Title: OGN – Uncharacterized protein, Cavia porcellus

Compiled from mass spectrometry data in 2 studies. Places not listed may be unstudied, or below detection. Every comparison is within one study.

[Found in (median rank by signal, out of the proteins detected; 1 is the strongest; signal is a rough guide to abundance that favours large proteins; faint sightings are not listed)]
sclera — rank 170 of 6100 (1 study)
cochlea — rank 160 of 1300 (1 study)
choroid — rank 1600 of 6700 (1 study)